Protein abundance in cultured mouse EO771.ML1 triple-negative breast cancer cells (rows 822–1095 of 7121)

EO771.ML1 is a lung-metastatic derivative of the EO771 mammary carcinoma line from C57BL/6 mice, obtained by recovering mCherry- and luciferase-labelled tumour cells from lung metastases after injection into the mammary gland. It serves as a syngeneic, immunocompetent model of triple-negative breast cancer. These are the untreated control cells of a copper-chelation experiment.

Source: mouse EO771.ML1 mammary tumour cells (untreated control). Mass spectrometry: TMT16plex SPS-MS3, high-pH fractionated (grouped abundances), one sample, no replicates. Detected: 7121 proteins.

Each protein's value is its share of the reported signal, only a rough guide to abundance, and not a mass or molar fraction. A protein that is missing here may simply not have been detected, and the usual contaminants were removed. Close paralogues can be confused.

{"gene": "As3mt", "protein": "Arsenite methyltransferase", "share (%)": 0.029}
{"gene": "Pck2", "protein": "Phosphoenolpyruvate carboxykinase", "share (%)": 0.029}
{"gene": "Mrto4", "protein": "Ribosome assembly factor mrt4", "share (%)": 0.029}
{"gene": "Atxn2l", "protein": "Ataxin-2-like protein", "share (%)": 0.029}
{"gene": "Zfml", "protein": "Zinc finger protein 638", "share (%)": 0.029}
{"gene": "Micall2", "protein": "MICAL-like protein 2", "share (%)": 0.029}
{"gene": "Tardbp", "protein": "Uncharacterized protein", "share (%)": 0.029}
{"gene": "BC006779", "protein": "Helicase with zinc finger domain 2", "share (%)": 0.029}
{"gene": "Champ1", "protein": "Chromosome alignment-maintaining phosphoprotein 1", "share (%)": 0.029}
{"gene": "Naca", "protein": "Nascent polypeptide-associated complex subunit alpha, muscle-specific form", "share (%)": 0.029}
{"gene": "Hars1", "protein": "Histidine--tRNA ligase, cytoplasmic", "share (%)": 0.029}
{"gene": "Wars", "protein": "Wars protein", "share (%)": 0.029}
{"gene": "Nup160", "protein": "Nuclear pore complex protein Nup160", "share (%)": 0.029}
{"gene": "Ncaph", "protein": "Condensin complex subunit 2", "share (%)": 0.029}
{"gene": "Ik", "protein": "Protein Red", "share (%)": 0.029}
{"gene": "Pi4ka", "protein": "Phosphatidylinositol 4-kinase alpha", "share (%)": 0.029}
{"gene": "Vbp1", "protein": "Prefoldin subunit 3", "share (%)": 0.029}
{"gene": "Dido1", "protein": "Death-inducer obliterator 1", "share (%)": 0.029}
{"gene": "Pdgfra", "protein": "Platelet-derived growth factor receptor alpha", "share (%)": 0.029}
{"gene": "Nemf", "protein": "Ribosome quality control complex subunit NEMF", "share (%)": 0.029}
{"gene": "Ddx17", "protein": "Probable ATP-dependent RNA helicase DDX17", "share (%)": 0.029}
{"gene": "Tbc1d15", "protein": "TBC1 domain family, member 15", "share (%)": 0.029}
{"gene": "Cul2", "protein": "MKIAA4106 protein", "share (%)": 0.028}
{"gene": "Letm1", "protein": "Mitochondrial proton/calcium exchanger protein", "share (%)": 0.028}
{"gene": "Rsf1", "protein": "Remodeling and spacing factor 1", "share (%)": 0.028}
{"gene": "Hnrnpd", "protein": "Heterogeneous nuclear ribonucleoprotein D0", "share (%)": 0.028}
{"gene": "Sltm", "protein": "SAFB-like transcription modulator", "share (%)": 0.028}
{"gene": "Bcap31", "protein": "B-cell receptor-associated protein 31", "share (%)": 0.028}
{"gene": "Capza1", "protein": "F-actin-capping protein subunit alpha", "share (%)": 0.028}
{"gene": "Anapc1", "protein": "Anaphase-promoting complex subunit 1", "share (%)": 0.028}
{"gene": "Farp1", "protein": "FERM, ARHGEF and pleckstrin domain-containing protein 1", "share (%)": 0.028}
{"gene": "Uso1", "protein": "General vesicular transport factor p115", "share (%)": 0.028}
{"gene": "Daam1", "protein": "MKIAA0666 protein", "share (%)": 0.028}
{"gene": "Idh3b", "protein": "Isocitrate dehydrogenase", "share (%)": 0.028}
{"gene": "Thop1", "protein": "Thimet oligopeptidase", "share (%)": 0.028}
{"gene": "Fkbp5", "protein": "Peptidyl-prolyl cis-trans isomerase FKBP5", "share (%)": 0.028}
{"gene": "Abcb1b", "protein": "ATP-dependent translocase ABCB1", "share (%)": 0.028}
{"gene": "Spag9", "protein": "JNK-interacting leucine zipper protein long form", "share (%)": 0.028}
{"gene": "Mycbp2", "protein": "E3 ubiquitin-protein ligase MYCBP2", "share (%)": 0.028}
{"gene": "Bub1b", "protein": "Uncharacterized protein", "share (%)": 0.028}
{"gene": "Sec16a", "protein": "Protein transport protein Sec16A", "share (%)": 0.028}
{"gene": "Puf60", "protein": "Poly(U)-binding-splicing factor PUF60", "share (%)": 0.028}
{"gene": "Luc7l3", "protein": "Luc7-like protein 3", "share (%)": 0.028}
{"gene": "Dpp3", "protein": "Dipeptidyl peptidase 3", "share (%)": 0.028}
{"gene": "Cpsf3", "protein": "Uncharacterized protein", "share (%)": 0.028}
{"gene": "Rps7", "protein": "40S ribosomal protein S7", "share (%)": 0.028}
{"gene": "Lrrc47", "protein": "Leucine rich repeat containing 47", "share (%)": 0.028}
{"gene": "Rps17", "protein": "Uncharacterized protein", "share (%)": 0.028}
{"gene": "Pak1ip1", "protein": "p21-activated protein kinase-interacting protein 1", "share (%)": 0.028}
{"gene": "Snw1", "protein": "SNW domain-containing protein 1", "share (%)": 0.028}
{"gene": "Ass1", "protein": "Argininosuccinate synthase", "share (%)": 0.028}
{"gene": "Ssrp1", "protein": "FACT complex subunit SSRP1", "share (%)": 0.028}
{"gene": "Rabep1", "protein": "Rab GTPase-binding effector protein 1", "share (%)": 0.028}
{"gene": "Sf3a3", "protein": "Splicing factor 3A subunit 3", "share (%)": 0.028}
{"gene": "Fus", "protein": "Uncharacterized protein", "share (%)": 0.028}
{"gene": "Rnf40", "protein": "E3 ubiquitin-protein ligase BRE1B", "share (%)": 0.028}
{"gene": "Srp68", "protein": "Signal recognition particle subunit SRP68", "share (%)": 0.028}
{"gene": "Ash2l", "protein": "Set1/Ash2 histone methyltransferase complex subunit ASH2", "share (%)": 0.028}
{"gene": "Ankrd17", "protein": "Ankyrin repeat domain-containing protein 17", "share (%)": 0.028}
{"gene": "Rab2a", "protein": "RAB2, member RAS oncogene family", "share (%)": 0.028}
{"gene": "Cops4", "protein": "COP9 (Constitutive photomorphogenic) homolog, subunit 4 (Arabidopsis thaliana)", "share (%)": 0.028}
{"gene": "Rnmt", "protein": "mRNA cap guanine-N(7) methyltransferase", "share (%)": 0.028}
{"gene": "Prpf40a", "protein": "Pre-mRNA-processing factor 40 homolog A", "share (%)": 0.028}
{"gene": "Itsn2", "protein": "Intersectin-2", "share (%)": 0.027}
{"gene": "Thoc1", "protein": "THO complex subunit 1", "share (%)": 0.027}
{"gene": "Ptges3", "protein": "Prostaglandin E synthase 3", "share (%)": 0.027}
{"gene": "Rac1", "protein": "Uncharacterized protein", "share (%)": 0.027}
{"gene": "Sec23a", "protein": "Protein transport protein Sec23A", "share (%)": 0.027}
{"gene": "Ppil2", "protein": "RING-type E3 ubiquitin-protein ligase PPIL2", "share (%)": 0.027}
{"gene": "Gsr", "protein": "Glutathione reductase, mitochondrial", "share (%)": 0.027}
{"gene": "Tacc1", "protein": "Transforming acidic coiled-coil-containing protein 1", "share (%)": 0.027}
{"gene": "Prdx6", "protein": "Peroxiredoxin-6", "share (%)": 0.027}
{"gene": "Pcnt", "protein": "Pericentrin", "share (%)": 0.027}
{"gene": "Trio", "protein": "Triple functional domain protein", "share (%)": 0.027}
{"gene": "Hmmr", "protein": "Hmmr protein", "share (%)": 0.027}
{"gene": "Srpra", "protein": "Signal recognition particle receptor subunit alpha", "share (%)": 0.027}
{"gene": "Stat3", "protein": "Signal transducer and activator of transcription 3", "share (%)": 0.027}
{"gene": "Clpx", "protein": "ATP-dependent Clp protease ATP-binding subunit clpX-like, mitochondrial", "share (%)": 0.027}
{"gene": "Prdx3", "protein": "Thioredoxin-dependent peroxide reductase, mitochondrial", "share (%)": 0.027}
{"gene": "Idh3a", "protein": "Isocitrate dehydrogenase", "share (%)": 0.027}
{"gene": "Ywhag", "protein": "14-3-3 protein gamma subtype", "share (%)": 0.027}
{"gene": "Tomm34", "protein": "Mitochondrial import receptor subunit TOM34", "share (%)": 0.027}
{"gene": "Elac2", "protein": "Zinc phosphodiesterase ELAC protein 2", "share (%)": 0.027}
{"gene": "Urb2", "protein": "URB2 ribosome biogenesis 2 homolog (S. cerevisiae)", "share (%)": 0.027}
{"gene": "Chaf1b", "protein": "Chromatin assembly factor 1 subunit B", "share (%)": 0.027}
{"gene": "Eps8", "protein": "SH3 domain-containing protein", "share (%)": 0.027}
{"gene": "Adss", "protein": "Adenylosuccinate synthetase isozyme 2", "share (%)": 0.027}
{"gene": "Esf1", "protein": "ESF1, nucleolar pre-rRNA processing protein, homolog (S. cerevisiae)", "share (%)": 0.027}
{"gene": "Ubap2", "protein": "Ubiquitin-associated protein 2", "share (%)": 0.027}
{"gene": "Jmjd1c", "protein": "Probable JmjC domain-containing histone demethylation protein 2C", "share (%)": 0.027}
{"gene": "Ddx49", "protein": "Probable ATP-dependent RNA helicase DDX49", "share (%)": 0.027}
{"gene": "Vcpip1", "protein": "Deubiquitinating protein VCPIP1", "share (%)": 0.027}
{"gene": "Baz1a", "protein": "Bromodomain adjacent to zinc finger domain protein 1A", "share (%)": 0.027}
{"gene": "Sart3", "protein": "Spliceosome associated factor 3, U4/U6 recycling protein", "share (%)": 0.027}
{"gene": "Fermt2", "protein": "Pleckstrin homology domain containing, family C (With FERM domain) member 1", "share (%)": 0.027}
{"gene": "Rpn2", "protein": "Dolichyl-diphosphooligosaccharide--protein glycosyltransferase subunit 2", "share (%)": 0.027}
{"gene": "Kif11", "protein": "Kinesin-like protein KIF11", "share (%)": 0.027}
{"gene": "Alyref", "protein": "THO complex subunit 4", "share (%)": 0.027}
{"gene": "Rps13", "protein": "Small ribosomal subunit protein uS15", "share (%)": 0.027}
{"gene": "Virma", "protein": "Protein virilizer homolog", "share (%)": 0.027}
{"gene": "Dkc1", "protein": "PUA domain-containing protein", "share (%)": 0.027}
{"gene": "Rpl8", "protein": "Large ribosomal subunit protein uL2", "share (%)": 0.027}
{"gene": "Rcc1", "protein": "Regulator of chromosome condensation", "share (%)": 0.027}
{"gene": "Arhgef40", "protein": "Rho guanine nucleotide exchange factor 40", "share (%)": 0.027}
{"gene": "Cstf3", "protein": "Cleavage stimulation factor subunit 3", "share (%)": 0.027}
{"gene": "Zmym4", "protein": "Zinc finger MYM-type protein 4", "share (%)": 0.027}
{"gene": "Zyx", "protein": "Uncharacterized protein", "share (%)": 0.027}
{"gene": "Pxdn", "protein": "Peroxidasin homolog", "share (%)": 0.027}
{"gene": "Esd", "protein": "S-formylglutathione hydrolase", "share (%)": 0.027}
{"gene": "Nsd2", "protein": "Histone-lysine N-methyltransferase NSD2", "share (%)": 0.027}
{"gene": "Ppp5c", "protein": "Serine/threonine-protein phosphatase 5", "share (%)": 0.027}
{"gene": "Anp32a", "protein": "Acidic leucine-rich nuclear phosphoprotein 32 family member A", "share (%)": 0.027}
{"gene": "Rpl34", "protein": "Large ribosomal subunit protein eL34", "share (%)": 0.027}
{"gene": "Lnpep", "protein": "Leucyl-cystinyl aminopeptidase", "share (%)": 0.027}
{"gene": "Rbm39", "protein": "Uncharacterized protein", "share (%)": 0.027}
{"gene": "Rae1", "protein": "mRNA export factor", "share (%)": 0.027}
{"gene": "Ehd4", "protein": "EH-domain containing 4", "share (%)": 0.027}
{"gene": "Lig3", "protein": "DNA ligase", "share (%)": 0.026}
{"gene": "Ppp2r2a", "protein": "Serine/threonine-protein phosphatase 2A 55 kDa regulatory subunit B", "share (%)": 0.026}
{"gene": "Ephx1", "protein": "Epoxide hydrolase 1", "share (%)": 0.026}
{"gene": "Pwp2", "protein": "Periodic tryptophan protein 2 homolog", "share (%)": 0.026}
{"gene": "Med1", "protein": "Mediator of RNA polymerase II transcription subunit 1", "share (%)": 0.026}
{"gene": "Trove2", "protein": "TROVE domain family, member 2", "share (%)": 0.026}
{"gene": "Hmga1", "protein": "High mobility group protein HMG-I/HMG-Y", "share (%)": 0.026}
{"gene": "Eppk1", "protein": "Epiplakin", "share (%)": 0.026}
{"gene": "Specc1", "protein": "Cytospin-B", "share (%)": 0.026}
{"gene": "Ldlr", "protein": "Low-density lipoprotein receptor", "share (%)": 0.026}
{"gene": "Mia2", "protein": "Melanoma inhibitory activity protein 2", "share (%)": 0.026}
{"gene": "Nmt2", "protein": "Glycylpeptide N-tetradecanoyltransferase 2", "share (%)": 0.026}
{"gene": "Rpl11", "protein": "Rpl11 protein", "share (%)": 0.026}
{"gene": "Stk10", "protein": "Serine/threonine-protein kinase 10", "share (%)": 0.026}
{"gene": "Cpsf1", "protein": "Cleavage and polyadenylation specificity factor subunit 1", "share (%)": 0.026}
{"gene": "Rfc1", "protein": "Replication factor C subunit 1", "share (%)": 0.026}
{"gene": "Sec63", "protein": "Translocation protein SEC63 homolog", "share (%)": 0.026}
{"gene": "Xpot", "protein": "Exportin-T", "share (%)": 0.026}
{"gene": "Bysl", "protein": "Bystin", "share (%)": 0.026}
{"gene": "Usp10", "protein": "Ubiquitin carboxyl-terminal hydrolase 10", "share (%)": 0.026}
{"gene": "Dynll1", "protein": "Dynein light chain 1, cytoplasmic", "share (%)": 0.026}
{"gene": "Nup54", "protein": "Nuclear pore complex protein Nup54", "share (%)": 0.026}
{"gene": "Ttc27", "protein": "Tetratricopeptide repeat protein 27", "share (%)": 0.026}
{"gene": "Ehbp1l1", "protein": "EH domain-binding protein 1-like protein 1", "share (%)": 0.026}
{"gene": "Srp54", "protein": "Signal recognition particle subunit SRP54", "share (%)": 0.026}
{"gene": "Bzw2", "protein": "eIF5-mimic protein 1", "share (%)": 0.026}
{"gene": "Tomm40", "protein": "Mitochondrial import receptor subunit TOM40 homolog", "share (%)": 0.026}
{"gene": "Pum2", "protein": "Pumilio homolog 2", "share (%)": 0.026}
{"gene": "Trip10", "protein": "Cdc42-interacting protein 4", "share (%)": 0.026}
{"gene": "Rhoa", "protein": "Transforming protein RhoA", "share (%)": 0.026}
{"gene": "Ppat", "protein": "Amidophosphoribosyltransferase", "share (%)": 0.026}
{"gene": "Myo1c", "protein": "Unconventional myosin-Ic", "share (%)": 0.026}
{"gene": "Actc1", "protein": "Uncharacterized protein", "share (%)": 0.026}
{"gene": "Pard3", "protein": "Pard3 protein", "share (%)": 0.026}
{"gene": "Pes1", "protein": "Pescadillo homolog", "share (%)": 0.026}
{"gene": "Psme3", "protein": "Proteaseome (Prosome, macropain) 28 subunit, 3", "share (%)": 0.026}
{"gene": "Ctcf", "protein": "Uncharacterized protein", "share (%)": 0.026}
{"gene": "Psmd6", "protein": "26S proteasome non-ATPase regulatory subunit 6", "share (%)": 0.026}
{"gene": "Ddx42", "protein": "ATP-dependent RNA helicase DDX42", "share (%)": 0.026}
{"gene": "Gatm", "protein": "Glycine amidinotransferase, mitochondrial", "share (%)": 0.026}
{"gene": "Plrg1", "protein": "Pleiotropic regulator 1", "share (%)": 0.026}
{"gene": "Slc25a4", "protein": "ADP/ATP translocase 1", "share (%)": 0.026}
{"gene": "Slc25a12", "protein": "Electrogenic aspartate/glutamate antiporter SLC25A12, mitochondrial", "share (%)": 0.026}
{"gene": "Ube2n", "protein": "Ubiquitin-conjugating enzyme E2 N", "share (%)": 0.026}
{"gene": "Rpl13", "protein": "Large ribosomal subunit protein eL13", "share (%)": 0.026}
{"gene": "Bop1", "protein": "Ribosome biogenesis protein BOP1", "share (%)": 0.026}
{"gene": "Gclc", "protein": "Glutamate--cysteine ligase catalytic subunit", "share (%)": 0.026}
{"gene": "Idh2", "protein": "Isocitrate dehydrogenase [NADP], mitochondrial", "share (%)": 0.026}
{"gene": "Ddx51", "protein": "ATP-dependent RNA helicase DDX51", "share (%)": 0.026}
{"gene": "Dnajc9", "protein": "DnaJ homolog subfamily C member 9", "share (%)": 0.026}
{"gene": "Psme4", "protein": "Proteasome activator complex subunit 4", "share (%)": 0.026}
{"gene": "Chd1", "protein": "Chromodomain-helicase-DNA-binding protein 1", "share (%)": 0.026}
{"gene": "Samhd1", "protein": "Deoxynucleoside triphosphate triphosphohydrolase SAMHD1", "share (%)": 0.026}
{"gene": "Snx9", "protein": "Sorting nexin-9", "share (%)": 0.026}
{"gene": "Dync1li1", "protein": "Cytoplasmic dynein 1 light intermediate chain 1", "share (%)": 0.026}
{"gene": "Gbf1", "protein": "Golgi-specific brefeldin A-resistance guanine nucleotide exchange factor 1", "share (%)": 0.026}
{"gene": "Anxa6", "protein": "Annexin", "share (%)": 0.025}
{"gene": "Fkbp3", "protein": "Peptidyl-prolyl cis-trans isomerase FKBP3", "share (%)": 0.025}
{"gene": "Elp2", "protein": "Elongator complex protein 2", "share (%)": 0.025}
{"gene": "Prpf4", "protein": "PRP4 pre-mRNA processing factor 4 homolog (Yeast)", "share (%)": 0.025}
{"gene": "Vapa", "protein": "Vesicle-associated membrane protein-associated protein A", "share (%)": 0.025}
{"gene": "Larp7", "protein": "La-related protein 7", "share (%)": 0.025}
{"gene": "Rpap3", "protein": "RNA polymerase II-associated protein 3", "share (%)": 0.025}
{"gene": "Rps14", "protein": "Ribosomal protein S14", "share (%)": 0.025}
{"gene": "Nxf1", "protein": "Nuclear RNA export factor 1", "share (%)": 0.025}
{"gene": "Fkbp15", "protein": "FK506-binding protein 15", "share (%)": 0.025}
{"gene": "Xpo4", "protein": "Exportin-4", "share (%)": 0.025}
{"gene": "Met", "protein": "Hepatocyte growth factor receptor", "share (%)": 0.025}
{"gene": "Sacs", "protein": "Sacsin", "share (%)": 0.025}
{"gene": "Cald1", "protein": "Caldesmon 1", "share (%)": 0.025}
{"gene": "Washc4", "protein": "WASH complex subunit 4", "share (%)": 0.025}
{"gene": "Drg2", "protein": "Developmentally-regulated GTP-binding protein 2", "share (%)": 0.025}
{"gene": "Rbbp7", "protein": "Histone-binding protein RBBP7", "share (%)": 0.025}
{"gene": "Trim33", "protein": "E3 ubiquitin-protein ligase TRIM33", "share (%)": 0.025}
{"gene": "Rrp1b", "protein": "Ribosomal RNA processing protein 1 homolog B", "share (%)": 0.025}
{"gene": "Dcaf13", "protein": "DDB1- and CUL4-associated factor 13", "share (%)": 0.025}
{"gene": "Plod2", "protein": "Fe2OG dioxygenase domain-containing protein", "share (%)": 0.025}
{"gene": "Eps15", "protein": "Epidermal growth factor receptor substrate 15", "share (%)": 0.025}
{"gene": "Vwa5a", "protein": "von Willebrand factor A domain-containing protein 5A", "share (%)": 0.025}
{"gene": "Rps15", "protein": "Small ribosomal subunit protein uS19", "share (%)": 0.025}
{"gene": "Cdk12", "protein": "Cyclin-dependent kinase 12", "share (%)": 0.025}
{"gene": "Diap3", "protein": "Diaphanous homolog 3 (Drosophila)", "share (%)": 0.025}
{"gene": "Rbbp6", "protein": "E3 ubiquitin-protein ligase RBBP6", "share (%)": 0.025}
{"gene": "Poglut2", "protein": "Protein O-glucosyltransferase 2", "share (%)": 0.025}
{"gene": "Atp5po", "protein": "ATP synthase peripheral stalk subunit OSCP, mitochondrial", "share (%)": 0.025}
{"gene": "Helb", "protein": "DNA helicase B", "share (%)": 0.025}
{"gene": "Usp39", "protein": "Ubiquitin carboxyl-terminal hydrolase 39", "share (%)": 0.025}
{"gene": "Tbcd", "protein": "Tubulin-specific chaperone D", "share (%)": 0.025}
{"gene": "Ppp1r7", "protein": "Protein phosphatase 1 regulatory subunit 7", "share (%)": 0.025}
{"gene": "Luzp1", "protein": "Leucine zipper protein 1", "share (%)": 0.025}
{"gene": "Ampd2", "protein": "AMP deaminase 2", "share (%)": 0.025}
{"gene": "Cdc73", "protein": "Parafibromin", "share (%)": 0.025}
{"gene": "Noc3l", "protein": "Nucleolar complex protein 3 homolog", "share (%)": 0.025}
{"gene": "Ak2", "protein": "Adenylate kinase 2, mitochondrial", "share (%)": 0.025}
{"gene": "Mta2", "protein": "Metastasis-associated protein MTA2", "share (%)": 0.025}
{"gene": "Vrk1", "protein": "Vaccinia related kinase 1, isoform CRA_a", "share (%)": 0.025}
{"gene": "Thumpd1", "protein": "THUMP domain-containing protein 1", "share (%)": 0.025}
{"gene": "Tcea1", "protein": "Uncharacterized protein", "share (%)": 0.025}
{"gene": "Ptpn1", "protein": "Tyrosine-protein phosphatase non-receptor type", "share (%)": 0.025}
{"gene": "Smarcad1", "protein": "SWI/SNF-related matrix-associated actin-dependent regulator of chromatin subfamily A containing DEAD/H box 1", "share (%)": 0.025}
{"gene": "Igf2bp2", "protein": "Insulin-like growth factor 2 mRNA-binding protein 2", "share (%)": 0.025}
{"gene": "Hgs", "protein": "Hepatocyte growth factor-regulated tyrosine kinase substrate", "share (%)": 0.025}
{"gene": "Wdr46", "protein": "WD repeat-containing protein 46", "share (%)": 0.025}
{"gene": "Tmpo", "protein": "Lamina-associated polypeptide 2, isoforms alpha/zeta", "share (%)": 0.025}
{"gene": "Snrpa", "protein": "U1 small nuclear ribonucleoprotein A", "share (%)": 0.025}
{"gene": "Ndufs1", "protein": "NADH-ubiquinone oxidoreductase 75 kDa subunit, mitochondrial", "share (%)": 0.025}
{"gene": "Prp4k", "protein": "Serine/threonine-protein kinase PRP4 homolog", "share (%)": 0.025}
{"gene": "Psma1", "protein": "Proteasome subunit alpha type", "share (%)": 0.025}
{"gene": "Stxbp1", "protein": "Syntaxin-binding protein 1", "share (%)": 0.025}
{"gene": "Api5", "protein": "Uncharacterized protein", "share (%)": 0.025}
{"gene": "ARHGAP18", "protein": "ARHGAP18", "share (%)": 0.025}
{"gene": "Agk", "protein": "Acylglycerol kinase, mitochondrial", "share (%)": 0.025}
{"gene": "Nup188", "protein": "Nucleoporin NUP188", "share (%)": 0.025}
{"gene": "Fubp1", "protein": "Far upstream element-binding protein 1", "share (%)": 0.025}
{"gene": "Maoa", "protein": "Amine oxidase", "share (%)": 0.025}
{"gene": "Iars2", "protein": "Isoleucine--tRNA ligase, mitochondrial", "share (%)": 0.025}
{"gene": "Dstn", "protein": "Destrin", "share (%)": 0.025}
{"gene": "Bpnt1", "protein": "3'(2'),5'-bisphosphate nucleotidase 1", "share (%)": 0.024}
{"gene": "Rnpep", "protein": "Aminopeptidase B", "share (%)": 0.024}
{"gene": "Lmnb2", "protein": "Lamin-B2", "share (%)": 0.024}
{"gene": "Q3U139", "protein": "Luciferin 4-monooxygenase", "share (%)": 0.024}
{"gene": "Septin2", "protein": "Septin-2", "share (%)": 0.024}
{"gene": "Rpl26", "protein": "60S ribosomal protein L26", "share (%)": 0.024}
{"gene": "Hspa14", "protein": "Heat shock 70 kDa protein 14", "share (%)": 0.024}
{"gene": "Bsg", "protein": "Basigin", "share (%)": 0.024}
{"gene": "Arhgef2", "protein": "Rho guanine nucleotide exchange factor 2", "share (%)": 0.024}
{"gene": "Ago2", "protein": "Protein argonaute-2", "share (%)": 0.024}
{"gene": "Scyl1", "protein": "N-terminal kinase-like protein", "share (%)": 0.024}
{"gene": "Ppp1r10", "protein": "Serine/threonine-protein phosphatase 1 regulatory subunit 10", "share (%)": 0.024}
{"gene": "Cep55", "protein": "Centrosomal protein of 55 kDa", "share (%)": 0.024}
{"gene": "Sbno1", "protein": "Protein strawberry notch homolog 1", "share (%)": 0.024}
{"gene": "Nifk", "protein": "MKI67 FHA domain-interacting nucleolar phosphoprotein", "share (%)": 0.024}
{"gene": "Mtor", "protein": "Serine/threonine-protein kinase mTOR", "share (%)": 0.024}
{"gene": "Rab14", "protein": "Ras-related protein Rab-14", "share (%)": 0.024}
{"gene": "Acat1", "protein": "Uncharacterized protein", "share (%)": 0.024}
{"gene": "Dhx38", "protein": "DEAH (Asp-Glu-Ala-His) box polypeptide 38", "share (%)": 0.024}
{"gene": "Setd3", "protein": "Actin-histidine N-methyltransferase", "share (%)": 0.024}
{"gene": "Colgalt1", "protein": "Procollagen galactosyltransferase 1", "share (%)": 0.024}
{"gene": "Zfp106", "protein": "Zinc finger protein 106", "share (%)": 0.024}
{"gene": "Ttf2", "protein": "Transcription termination factor 2", "share (%)": 0.024}
{"gene": "Atg7", "protein": "Ubiquitin-like modifier-activating enzyme ATG7", "share (%)": 0.024}
{"gene": "Tor1aip1", "protein": "Torsin-1A-interacting protein 1", "share (%)": 0.024}
{"gene": "Utp15", "protein": "U3 small nucleolar RNA-associated protein 15 homolog", "share (%)": 0.024}
{"gene": "Rbm12", "protein": "RNA-binding protein 12", "share (%)": 0.024}
{"gene": "Q3UE11", "protein": "Fe2OG dioxygenase domain-containing protein", "share (%)": 0.024}
{"gene": "Etfa", "protein": "Electron transfer flavoprotein subunit alpha, mitochondrial", "share (%)": 0.024}
{"gene": "Kidins220", "protein": "Kinase D-interacting substrate 220", "share (%)": 0.024}
{"gene": "Me1", "protein": "NADP-dependent malic enzyme", "share (%)": 0.024}
{"gene": "Mat2a", "protein": "S-adenosylmethionine synthase", "share (%)": 0.024}
{"gene": "Nckap1l", "protein": "Nck-associated protein 1-like", "share (%)": 0.024}
{"gene": "Prrc2b", "protein": "Protein PRRC2B", "share (%)": 0.024}
{"gene": "Cs", "protein": "Citrate synthase, mitochondrial", "share (%)": 0.024}
{"gene": "Ubfd1", "protein": "Ubiquitin domain-containing protein UBFD1", "share (%)": 0.024}
{"gene": "Pacsin2", "protein": "Protein kinase C and casein kinase substrate in neurons protein 2", "share (%)": 0.024}
{"gene": "Ccdc22", "protein": "Coiled-coil domain-containing protein 22", "share (%)": 0.024}
{"gene": "Gcat", "protein": "2-amino-3-ketobutyrate coenzyme A ligase, mitochondrial", "share (%)": 0.024}
{"gene": "Prps2", "protein": "Ribose-phosphate pyrophosphokinase 2", "share (%)": 0.024}